# DNA damage response protein Mdb1 (mdb1) in Schizosaccharomyces pombe

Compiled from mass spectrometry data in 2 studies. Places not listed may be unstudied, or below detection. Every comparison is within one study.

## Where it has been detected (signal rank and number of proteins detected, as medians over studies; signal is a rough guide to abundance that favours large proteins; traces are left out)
cultured cells	rank 1200 of 3600 (1 study)

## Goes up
Schizosaccharomyces pombe whole-cell lysates; phosphate-free medium for 8 h vs before starvation: 1.5×
Schizosaccharomyces pombe whole-cell lysates; phosphate-free medium for 12 h vs before starvation: 1.8×
Schizosaccharomyces pombe whole-cell lysates; phosphate-free medium for 24 h vs before starvation: 2×